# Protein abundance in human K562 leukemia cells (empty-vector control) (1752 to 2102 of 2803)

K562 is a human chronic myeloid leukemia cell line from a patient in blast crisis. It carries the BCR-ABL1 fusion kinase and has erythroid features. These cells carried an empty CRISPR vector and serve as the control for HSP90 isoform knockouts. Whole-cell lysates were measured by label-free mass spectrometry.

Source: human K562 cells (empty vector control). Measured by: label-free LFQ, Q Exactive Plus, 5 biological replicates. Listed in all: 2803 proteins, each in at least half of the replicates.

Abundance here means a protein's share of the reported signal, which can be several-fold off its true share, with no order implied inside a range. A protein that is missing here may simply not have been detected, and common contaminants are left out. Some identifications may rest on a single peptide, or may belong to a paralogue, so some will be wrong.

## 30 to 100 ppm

| gene name | accession | name |
| --- | --- | --- |
| AAAS | Q9NRG9 | Aladin |
| AARS2 | Q5JTZ9 | Alanine--tRNA ligase, mitochondrial |
| AATF | Q9NY61 | Protein AATF |
| ABCB7 | O75027 | Iron-sulfur clusters transporter ABCB7, mitochondrial |
| ABL1 | P00519 | Tyrosine-protein kinase ABL1 |
| ACAD9 | Q9H845 | Complex I assembly factor ACAD9, mitochondrial |
| ACSF3 | Q4G176 | Malonate--CoA ligase ACSF3, mitochondrial |
| ACSL1/ACSL5 | P33121 | Long-chain-fatty-acid--CoA ligase 1 |
| AFDN | P55196 | Afadin |
| AGPAT1 | Q99943 | 1-acyl-sn-glycerol-3-phosphate acyltransferase alpha |
| AK1/AK5 | P00568 | Adenylate kinase isoenzyme 1 |
| ALDH16A1 | Q8IZ83 | Aldehyde dehydrogenase family 16 member A1 |
| ALDH1A2 | O94788 | Retinal dehydrogenase 2 |
| ANAPC1 | Q9H1A4 | Anaphase-promoting complex subunit 1 |
| ANK1 | P16157 | Ankyrin-1 |
| ANXA3 | P12429 | Annexin A3 |
| AP1G1 | O43747 | AP-1 complex subunit gamma-1 |
| APIP | Q96GX9 | Methylthioribulose-1-phosphate dehydratase |
| ARF6 | P62330 | ADP-ribosylation factor 6 |
| ARG2 | P78540 | Arginase-2, mitochondrial |
| ARHGEF1 | Q92888 | Rho guanine nucleotide exchange factor 1 |
| ARID1A | O14497 | AT-rich interactive domain-containing protein 1A |
| ARID3A | Q99856 | AT-rich interactive domain-containing protein 3A |
| ARID3B | Q8IVW6 | AT-rich interactive domain-containing protein 3B |
| ARL3 | P36405 | ADP-ribosylation factor-like protein 3 |
| ARL6IP4 | Q66PJ3 | ADP-ribosylation factor-like protein 6-interacting protein 4 |
| ARL8A | Q96BM9 | ADP-ribosylation factor-like protein 8A |
| ARMC1 | Q9NVT9 | Armadillo repeat-containing protein 1 |
| ARMC6 | Q6NXE6 | Armadillo repeat-containing protein 6 |
| ARMT1 | Q9H993 | Damage-control phosphatase ARMT1 |
| ASH2L | Q9UBL3 | Set1/Ash2 histone methyltransferase complex subunit ASH2 |
| ATL3 | Q6DD88 | Atlastin-3 |
| ATP5ME | P56385 | ATP synthase F(0) complex subunit e, mitochondrial |
| ATP5MK | Q96IX5 | ATP synthase F(0) complex subunit k, mitochondrial |
| ATXN2 | Q99700 | Ataxin-2 |
| BAIAP2L1 | Q9UHR4 | BAR/IMD domain-containing adapter protein 2-like 1 |
| BCAS2 | O75934 | Pre-mRNA-splicing factor SPF27 |
| BCL2L1 | Q07817 | Bcl-2-like protein 1 |
| BCR | P11274 | Breakpoint cluster region protein |
| BYSL | Q13895 | Bystin |
| CAPN2 | P17655 | Calpain-2 catalytic subunit |
| CASP3 | P42574 | Caspase-3 |
| CBX1 | P83916 | Chromobox protein homolog 1 |
| CD81 | P60033 | CD81 antigen |
| CDK12 | Q9NYV4 | Cyclin-dependent kinase 12 |
| CERS2 | Q96G23 | Ceramide synthase 2 |
| CFDP1 | Q9UEE9 | Craniofacial development protein 1 |
| CHID1 | Q9BWS9 | Chitinase domain-containing protein 1 |
| CHMP5 | Q9NZZ3 | Charged multivesicular body protein 5 |
| CKS1B | P61024 | Cyclin-dependent kinases regulatory subunit 1 |
| CLPB | Q9H078 | Mitochondrial disaggregase |
| CNOT3 | O75175 | CCR4-NOT transcription complex subunit 3 |
| CNOT7 | Q9UIV1 | CCR4-NOT transcription complex subunit 7 |
| COASY | Q13057 | Bifunctional coenzyme A synthase |
| COIL | P38432 | Coilin |
| COPG2 | Q9UBF2 | Coatomer subunit gamma-2 |
| COQ8A | Q8NI60 | Atypical kinase COQ8A, mitochondrial |
| COQ9 | O75208 | Ubiquinone biosynthesis protein COQ9, mitochondrial |
| COX15 | Q7KZN9 | Heme A synthase COX15 |
| CPSF2 | Q9P2I0 | Cleavage and polyadenylation specificity factor subunit 2 |
| CRK | P46108 | Adapter molecule crk |
| CRYZL1 | O95825 | Quinone oxidoreductase-like protein 1 |
| CSK/MATK | P41240 | Tyrosine-protein kinase CSK |
| CTR9 | Q6PD62 | RNA polymerase-associated protein CTR9 homolog |
| CTU1 | Q7Z7A3 | Cytoplasmic tRNA 2-thiolation protein 1 |
| CUL1 | Q13616 | Cullin-1 |
| CUL3 | Q13618 | Cullin-3 |
| CWC27 | Q6UX04 | Spliceosome-associated protein CWC27 homolog |
| DAD1 | P61803 | Dolichyl-diphosphooligosaccharide--protein glycosyltransferase subunit DAD1 |
| DAXX | Q9UER7 | Death domain-associated protein 6 |
| DBT | P11182 | Lipoamide acyltransferase component of branched-chain alpha-keto acid dehydrogenase complex, mitochondrial |
| DCPS | Q96C86 | m7GpppX diphosphatase |
| DDX56 | Q9NY93 | Probable ATP-dependent RNA helicase DDX56 |
| DHPS | P49366 | Deoxyhypusine synthase |
| DHRS11 | Q6UWP2 | Dehydrogenase/reductase SDR family member 11 |
| DIABLO | Q9NR28 | Diablo IAP-binding mitochondrial protein |
| DNAAF10 | Q96MX6 | Dynein axonemal assembly factor 10 |
| DPP7 | Q9UHL4 | Dipeptidyl peptidase 2 |
| DR1 | Q01658 | Protein Dr1 |
| ECHDC1 | Q9NTX5 | Ethylmalonyl-CoA decarboxylase |
| EIF1AD | Q8N9N8 | Probable RNA-binding protein EIF1AD |
| EIF2B4 | Q9UI10 | Translation initiation factor eIF2B subunit delta |
| ELP1 | O95163 | Elongator complex protein 1 |
| EMC1 | Q8N766 | ER membrane protein complex subunit 1 |
| EMC7 | Q9NPA0 | Endoplasmic reticulum membrane protein complex subunit 7 |
| ERAL1 | O75616 | GTPase Era, mitochondrial |
| EXOC3 | O60645 | Exocyst complex component 3 |
| EXOSC10 | Q01780 | Exosome complex component 10 |
| FAM20B | O75063 | Glycosaminoglycan xylosylkinase |
| FLAD1 | Q8NFF5 | FAD synthase |
| FN3K | Q9H479 | Fructosamine-3-kinase |
| FNTA | P49354 | Protein farnesyltransferase/geranylgeranyltransferase type-1 subunit alpha |
| FXR2 | P51116 | RNA-binding protein FXR2 |
| GALK2 | Q01415 | N-acetylgalactosamine kinase |
| GAMT | Q14353 | Guanidinoacetate N-methyltransferase |
| GDI1 | P31150 | Rab GDP dissociation inhibitor alpha |
| GEMIN5 | Q8TEQ6 | Gem-associated protein 5 |
| GET4 | Q7L5D6 | Golgi to ER traffic protein 4 homolog |
| GNB2/GNB4 | P62879 | Guanine nucleotide-binding protein G(I)/G(S)/G(T) subunit beta-2 |
| GNL1 | P36915 | Guanine nucleotide-binding protein-like 1 |
| GP1BB | P13224 | Platelet glycoprotein Ib beta chain |
| GRPEL1 | Q9HAV7 | GrpE protein homolog 1, mitochondrial |
| GSE1 | Q14687 | Genetic suppressor element 1 |
| GSK3A | P49840 | Glycogen synthase kinase-3 alpha |
| GTPBP10 | A4D1E9 | GTP-binding protein 10 |
| GTPBP4 | Q9BZE4 | GTP-binding protein 4 |
| GYPA | P02724 | Glycophorin-A |
| HBS1L | Q9Y450 | HBS1-like protein |
| HDHD2 | Q9H0R4 | Haloacid dehalogenase-like hydrolase domain-containing protein 2 |
| HEXIM1 | O94992 | Protein HEXIM1 |
| HIKESHI | Q53FT3 | Protein Hikeshi |
| HK1/HKDC1 | P19367 | Hexokinase-1 |
| HMG20A | Q9NP66 | High mobility group protein 20A |
| HMOX2 | P30519 | Heme oxygenase 2 |
| HRC | P23327 | Sarcoplasmic reticulum histidine-rich calcium-binding protein |
| HSD17B8 | Q92506 | (3R)-3-hydroxyacyl-CoA dehydrogenase |
| IMP3 | Q9NV31 | U3 small nucleolar ribonucleoprotein protein IMP3 |
| IMPDH1 | P20839 | Inosine-5'-monophosphate dehydrogenase 1 |
| INPP1 | P49441 | Inositol polyphosphate 1-phosphatase |
| JMJD6 | Q6NYC1 | Bifunctional arginine demethylase and lysyl-hydroxylase JMJD6 |
| JPT2 | Q9H910 | Jupiter microtubule associated homolog 2 |
| KRR1 | Q13601 | KRR1 small subunit processome component homolog |
| KTI12 | Q96EK9 | Protein KTI12 homolog |
| LAMTOR2 | Q9Y2Q5 | Ragulator complex protein LAMTOR2 |
| LAMTOR3 | Q9UHA4 | Ragulator complex protein LAMTOR3 |
| LAMTOR5 | O43504 | Ragulator complex protein LAMTOR5 |
| LANCL1 | O43813 | Glutathione S-transferase LANCL1 |
| LARP4B | Q92615 | La-related protein 4B |
| LARP7 | Q4G0J3 | La-related protein 7 |
| LAS1L | Q9Y4W2 | Ribosomal biogenesis protein LAS1L |
| LBR | Q14739 | Delta(14)-sterol reductase LBR |
| LEO1 | Q8WVC0 | RNA polymerase-associated protein LEO1 |
| LIG1 | P18858 | DNA ligase 1 |
| LIN28B | Q6ZN17 | Protein lin-28 homolog B |
| LRBA | P50851 | Lipopolysaccharide-responsive and beige-like anchor protein |
| LRRC40 | Q9H9A6 | Leucine-rich repeat-containing protein 40 |
| LRWD1 | Q9UFC0 | Leucine-rich repeat and WD repeat-containing protein 1 |
| LYN/HCK | P07948 | Tyrosine-protein kinase Lyn |
| LZIC | Q8WZA0 | Protein LZIC |
| MAD1L1 | Q9Y6D9 | Mitotic spindle assembly checkpoint protein MAD1 |
| MAIP1 | Q8WWC4 | m-AAA protease-interacting protein 1, mitochondrial |
| MAP1S | Q66K74 | Microtubule-associated protein 1S |
| MAP2K1 | Q02750 | Dual specificity mitogen-activated protein kinase kinase 1 |
| MAPK14 | Q16539 | Mitogen-activated protein kinase 14 |
| MBNL1 | Q9NR56 | Muscleblind-like protein 1 |
| MBOAT7 | Q96N66 | Membrane-bound acylglycerophosphatidylinositol O-acyltransferase MBOAT7 |
| MCCC1 | Q96RQ3 | Methylcrotonoyl-CoA carboxylase subunit alpha, mitochondrial |
| MDN1 | Q9NU22 | Midasin |
| MED1 | Q15648 | Mediator of RNA polymerase II transcription subunit 1 |
| MED20 | Q9H944 | Mediator of RNA polymerase II transcription subunit 20 |
| MLEC | Q14165 | Malectin |
| MRM1 | Q6IN84 | rRNA methyltransferase 1, mitochondrial |
| MRPL11 | Q9Y3B7 | Large ribosomal subunit protein uL11m |
| MRPL15 | Q9P015 | Large ribosomal subunit protein uL15m |
| MRPL24 | Q96A35 | Large ribosomal subunit protein uL24m |
| MRPL3 | P09001 | Large ribosomal subunit protein uL3m |
| MRPL37 | Q9BZE1 | Large ribosomal subunit protein mL37 |
| MRPL39 | Q9NYK5 | Large ribosomal subunit protein mL39 |
| MRPL44 | Q9H9J2 | Large ribosomal subunit protein mL44 |
| MRPL45 | Q9BRJ2 | Large ribosomal subunit protein mL45 |
| MRPL48 | Q96GC5 | Large ribosomal subunit protein mL48 |
| MRPL49 | Q13405 | Large ribosomal subunit protein mL49 |
| MRPS15 | P82914 | Small ribosomal subunit protein uS15m |
| MRPS26 | Q9BYN8 | Small ribosomal subunit protein mS26 |
| MRPS9 | P82933 | Small ribosomal subunit protein uS9m |
| MT-ND1 | P03886 | NADH-ubiquinone oxidoreductase chain 1 |
| MTA1 | Q13330 | Metastasis-associated protein MTA1 |
| MTHFR | P42898 | Methylenetetrahydrofolate reductase (NADPH) |
| MTIF2 | P46199 | Translation initiation factor IF-2, mitochondrial |
| MYADM | Q96S97 | Myeloid-associated differentiation marker |
| MYO18A | Q92614 | Unconventional myosin-XVIIIa |
| MYO6 | Q9UM54 | Unconventional myosin-VI |
| NAPG | Q99747 | Gamma-soluble NSF attachment protein |
| NCAPG | Q9BPX3 | Condensin complex subunit 3 |
| NDRG2 | Q9UN36 | Protein NDRG2 |
| NDUFA9 | Q16795 | NADH dehydrogenase [ubiquinone] 1 alpha subcomplex subunit 9, mitochondrial |
| NDUFS5 | O43920 | NADH dehydrogenase [ubiquinone] iron-sulfur protein 5 |
| NEDD8 | Q15843 | Ubiquitin-like protein NEDD8 |
| NELFB | Q8WX92 | Negative elongation factor B |
| NELFE | P18615 | Negative elongation factor E |
| NFS1 | Q9Y697 | Cysteine desulfurase |
| NGDN | Q8NEJ9 | Neuroguidin |
| NIBAN1 | Q9BZQ8 | Protein Niban 1 |
| NIFK | Q9BYG3 | MKI67 FHA domain-interacting nucleolar phosphoprotein |
| NLN | Q9BYT8 | Neurolysin, mitochondrial |
| NMI | Q13287 | N-myc-interactor |
| NMNAT1 | Q9HAN9 | Nicotinamide/nicotinic acid mononucleotide adenylyltransferase 1 |
| NOC2L | Q9Y3T9 | Nucleolar complex protein 2 homolog |
| NOC4L | Q9BVI4 | Nucleolar complex protein 4 homolog |
| NOL6 | Q9H6R4 | Nucleolar protein 6 |
| NOP10 | Q9NPE3 | H/ACA ribonucleoprotein complex subunit 3 |
| NOP14 | P78316 | Nucleolar protein 14 |
| NOP16 | Q9Y3C1 | Nucleolar protein 16 |
| NOP2 | P46087 | 28S rRNA (cytosine(4447)-C(5))-methyltransferase |
| NOSIP | Q9Y314 | Nitric oxide synthase-interacting protein |
| NUDT19 | A8MXV4 | Acyl-coenzyme A diphosphatase NUDT19 |
| NUP160 | Q12769 | Nuclear pore complex protein Nup160 |
| NUP58 | Q9BVL2 | Nucleoporin p58/p45 |
| OARD1 | Q9Y530 | ADP-ribose glycohydrolase OARD1 |
| OSGEP | Q9NPF4 | tRNA N6-adenosine threonylcarbamoyltransferase |
| OTUD6B | Q8N6M0 | Deubiquitinase OTUD6B |
| OXSM | Q9NWU1 | 3-oxoacyl-[acyl-carrier-protein] synthase, mitochondrial |
| PAAF1 | Q9BRP4 | Proteasomal ATPase-associated factor 1 |
| PACSIN3 | Q9UKS6 | Protein kinase C and casein kinase substrate in neurons protein 3 |
| PAF1 | Q8N7H5 | RNA polymerase II-associated factor 1 homolog |
| PAIP1 | Q9H074 | Polyadenylate-binding protein-interacting protein 1 |
| PALS2 | Q9NZW5 | Protein PALS2 |
| PBK | Q96KB5 | Lymphokine-activated killer T-cell-originated protein kinase |
| PC | P11498 | Pyruvate carboxylase, mitochondrial |
| PCCB | P05166 | Propionyl-CoA carboxylase beta chain, mitochondrial |
| PCM1 | Q15154 | Pericentriolar material 1 protein |
| PCYT1A/PCYT1B | P49585 | Choline-phosphate cytidylyltransferase A |
| PDCD2L | Q9BRP1 | Programmed cell death protein 2-like |
| PDE12 | Q6L8Q7 | 2',5'-phosphodiesterase 12 |
| PDLIM7 | Q9NR12 | PDZ and LIM domain protein 7 |
| PES1 | O00541 | Pescadillo homolog |
| PGP | A6NDG6 | Glycerol-3-phosphate phosphatase |
| PGPEP1 | Q9NXJ5 | Pyroglutamyl-peptidase 1 |
| PIP4K2A | P48426 | Phosphatidylinositol 5-phosphate 4-kinase type-2 alpha |
| PKN1 | Q16512 | Serine/threonine-protein kinase N1 |
| PKP3 | Q9Y446 | Plakophilin-3 |
| PLPBP | O94903 | Pyridoxal phosphate homeostasis protein |
| PLRG1 | O43660 | Pleiotropic regulator 1 |
| PML | P29590 | Protein PML |
| PMM2/PMM1 | O15305 | Phosphomannomutase 2 |
| POFUT1 | Q9H488 | GDP-fucose protein O-fucosyltransferase 1 |
| POLD1 | P28340 | DNA polymerase delta catalytic subunit |
| POLDIP3 | Q9BY77 | Polymerase delta-interacting protein 3 |
| PPIL4 | Q8WUA2 | Peptidyl-prolyl cis-trans isomerase-like 4 |
| PPP1R12A | O14974 | Protein phosphatase 1 regulatory subunit 12A |
| PPP2R5D | Q14738 | Serine/threonine-protein phosphatase 2A 56 kDa regulatory subunit delta isoform |
| PPP6R1 | Q9UPN7 | Serine/threonine-protein phosphatase 6 regulatory subunit 1 |
| PRKCB | P05771 | Protein kinase C beta type |
| PRPF6 | O94906 | Pre-mRNA-processing factor 6 |
| PRRC1 | Q96M27 | Protein PRRC1 |
| PTP4A2/PTP4A1 | Q12974 | Protein tyrosine phosphatase type IVA 2 |
| PTPN23 | Q9H3S7 | Tyrosine-protein phosphatase non-receptor type 23 |
| PUS7 | Q96PZ0 | Pseudouridylate synthase 7 homolog |
| PXN | P49023 | Paxillin |
| PYM1 | Q9BRP8 | Partner of Y14 and mago |
| QDPR | P09417 | Dihydropteridine reductase |
| QNG1 | Q5T6V5 | Queuosine 5'-phosphate N-glycosylase/hydrolase |
| QTRT1 | Q9BXR0 | Queuine tRNA-ribosyltransferase catalytic subunit 1 |
| RAB11FIP1 | Q6WKZ4 | Rab11 family-interacting protein 1 |
| RAB21 | Q9UL25 | Ras-related protein Rab-21 |
| RAB3GAP1 | Q15042 | Rab3 GTPase-activating protein catalytic subunit |
| RAB5A | P20339 | Ras-related protein Rab-5A |
| RAB8A | P61006 | Ras-related protein Rab-8A |
| RABL6 | Q3YEC7 | Rab-like protein 6 |
| RANBP9 | Q96S59 | Ran-binding protein 9 |
| RBBP5 | Q15291 | Retinoblastoma-binding protein 5 |
| RBM12B | Q8IXT5 | RNA-binding protein 12B |
| RBM15 | Q96T37 | RNA-binding protein 15 |
| RBM22 | Q9NW64 | Pre-mRNA-splicing factor RBM22 |
| RBM33 | Q96EV2 | RNA-binding protein 33 |
| RCN2 | Q14257 | Reticulocalbin-2 |
| RDH13 | Q8NBN7 | Retinol dehydrogenase 13 |
| RECQL | P46063 | ATP-dependent DNA helicase Q1 |
| REEP6 | Q96HR9 | Receptor expression-enhancing protein 6 |
| RNF40 | O75150 | E3 ubiquitin-protein ligase BRE1B |
| RNMT | O43148 | mRNA cap guanine-N(7) methyltransferase |
| RPAP3 | Q9H6T3 | RNA polymerase II-associated protein 3 |
| RPL14 | P50914 | Large ribosomal subunit protein eL14 |
| RPRD1A | Q96P16 | Regulation of nuclear pre-mRNA domain-containing protein 1A |
| RPS6KA3/RPS6KA6 | P51812 | Ribosomal protein S6 kinase alpha-3 |
| RRP1B | Q14684 | Ribosomal RNA processing protein 1 homolog B |
| RRP8 | O43159 | Ribosomal RNA-processing protein 8 |
| RRP9 | O43818 | U3 small nucleolar RNA-interacting protein 2 |
| RSF1 | Q96T23 | Remodeling and spacing factor 1 |
| SCP2 | P22307 | Sterol carrier protein 2 |
| SEC61A1 | P61619 | Protein transport protein Sec61 subunit alpha isoform 1 |
| SEPTIN8 | Q92599 | Septin-8 |
| SH3GLB2 | Q9NR46 | Endophilin-B2 |
| SHC1/SHC2 | P29353 | SHC-transforming protein 1 |
| SLC25A10 | I3L1E8 | Solute carrier family 25 member 10 |
| SLC25A21 | Q9BQT8 | Mitochondrial 2-oxodicarboxylate carrier |
| SLC25A24 | Q6NUK1 | Mitochondrial adenyl nucleotide antiporter SLC25A24 |
| SLC25A4 | P12235 | ADP/ATP translocase 1 |
| SLC27A2 | O14975 | Long-chain fatty acid transport protein 2 |
| SLC29A1 | Q99808 | Equilibrative nucleoside transporter 1 |
| SLC2A1 | P11166 | Solute carrier family 2, facilitated glucose transporter member 1 |
| SMARCD2 | Q92925 | SWI/SNF-related matrix-associated actin-dependent regulator of chromatin subfamily D member 2 |
| SMU1 | Q2TAY7 | WD40 repeat-containing protein SMU1 |
| SNRNP27 | Q8WVK2 | U4/U6.U5 small nuclear ribonucleoprotein 27 kDa protein |
| SNX12 | Q9UMY4 | Sorting nexin-12 |
| SNX6 | Q9UNH7 | Sorting nexin-6 |
| SP1 | P08047 | Transcription factor Sp1 |
| SPAG9/MAPK8IP3 | O60271 | C-Jun-amino-terminal kinase-interacting protein 4 |
| SPC24 | Q8NBT2 | Kinetochore protein Spc24 |
| SPR | P35270 | Sepiapterin reductase |
| SPTA1 | P02549 | Spectrin alpha chain, erythrocytic 1 |
| SREK1 | A0A087WY03 | Splicing regulatory glutamic acid and lysine rich protein 1 |
| SRPRA | P08240 | Signal recognition particle receptor subunit alpha |
| SRSF4 | Q08170 | Serine/arginine-rich splicing factor 4 |
| STAG2/STAG1 | Q8N3U4 | Cohesin subunit SA-2 |
| STAU1 | O95793 | Double-stranded RNA-binding protein Staufen homolog 1 |
| STT3A | P46977 | Dolichyl-diphosphooligosaccharide--protein glycosyltransferase subunit STT3A |
| STX12 | Q86Y82 | Syntaxin-12 |
| SUPV3L1 | Q8IYB8 | ATP-dependent RNA helicase SUPV3L1, mitochondrial |
| SURF6 | O75683 | Surfeit locus protein 6 |
| TAB1 | Q15750 | TGF-beta-activated kinase 1 and MAP3K7-binding protein 1 |
| TARS2 | Q9BW92 | Threonine--tRNA ligase, mitochondrial |
| TBCB | Q99426 | Tubulin-folding cofactor B |
| TBCD | Q9BTW9 | Tubulin-specific chaperone D |
| THG1L | Q9NWX6 | Probable tRNA(His) guanylyltransferase |
| THOC3 | Q96J01 | THO complex subunit 3 |
| TIMM13 | Q9Y5L4 | Mitochondrial import inner membrane translocase subunit Tim13 |
| TIMM23/TIMM23B | O14925 | Mitochondrial import inner membrane translocase subunit Tim23 |
| TM9SF2 | Q99805 | Transmembrane 9 superfamily member 2 |
| TMEM14C | Q9P0S9 | Transmembrane protein 14C |
| TMOD1 | P28289 | Tropomodulin-1 |
| TOE1 | Q96GM8 | Target of EGR1 protein 1 |
| TRIP6 | Q15654 | Thyroid receptor-interacting protein 6 |
| TRMT1L | Q7Z2T5 | tRNA (guanine(27)-N(2))-dimethyltransferase |
| TSPYL5 | Q86VY4 | Testis-specific Y-encoded-like protein 5 |
| TUBB4A | P04350 | Tubulin beta-4A chain |
| TXLNA | P40222 | Alpha-taxilin |
| UBE2O | Q9C0C9 | (E3-independent) E2 ubiquitin-conjugating enzyme |
| UBE2V1 | Q13404 | Ubiquitin-conjugating enzyme E2 variant 1 |
| UBFD1 | O14562 | Ubiquitin domain-containing protein UBFD1 |
| UBQLN1/UBQLN2 | Q9UMX0 | Ubiquilin-1 |
| UBTF | P17480 | Nucleolar transcription factor 1 |
| UBXN4 | Q92575 | UBX domain-containing protein 4 |
| UBXN7 | O94888 | UBX domain-containing protein 7 |
| UFL1 | O94874 | E3 UFM1-protein ligase 1 |
| UNC45A | Q9H3U1 | Protein unc-45 homolog A |
| UQCC2 | Q9BRT2 | Ubiquinol-cytochrome c reductase complex assembly factor 2 |
| UQCRB | P14927 | Cytochrome b-c1 complex subunit 7 |
| URI1 | O94763 | Unconventional prefoldin RPB5 interactor 1 |
| USP11 | P51784 | Ubiquitin carboxyl-terminal hydrolase 11 |
| USP39 | Q53GS9 | Ubiquitin carboxyl-terminal hydrolase 39 |
| USP47 | Q96K76 | Ubiquitin carboxyl-terminal hydrolase 47 |
| USP9X/USP9Y | Q93008 | Ubiquitin carboxyl-terminal hydrolase 9X |
| UTP18 | Q9Y5J1 | U3 small nucleolar RNA-associated protein 18 homolog |
| UTP6 | Q9NYH9 | U3 small nucleolar RNA-associated protein 6 homolog |
| VPS4A | Q9UN37 | Vacuolar protein sorting-associated protein 4A |
| VRK1 | Q99986 | Serine/threonine-protein kinase VRK1 |
| WAS | P42768 | Actin nucleation-promoting factor WAS |
| WDR44 | Q5JSH3 | WD repeat-containing protein 44 |
| WDR5/WDR5B | P61964 | WD repeat-containing protein 5 |
| YKT6 | O15498 | Synaptobrevin homolog YKT6 |
| YME1L1 | Q96TA2 | ATP-dependent zinc metalloprotease YME1L1 |
| YOD1 | Q5VVQ6 | Ubiquitin thioesterase OTU1 |
| YRDC | Q86U90 | Threonylcarbamoyl-AMP synthase |
| YTHDF3 | Q7Z739 | YTH domain-containing family protein 3 |
| ZC3H11A/ZC3H11B | O75152 | Zinc finger CCCH domain-containing protein 11A |
| ZC3H14 | Q6PJT7 | Zinc finger CCCH domain-containing protein 14 |
| ZC3H4 | Q9UPT8 | Zinc finger CCCH domain-containing protein 4 |
| ZCCHC8 | Q6NZY4 | Zinc finger CCHC domain-containing protein 8 |
| ZMPSTE24 | O75844 | CAAX prenyl protease 1 homolog |
| ZNF638 | Q14966 | Zinc finger protein 638 |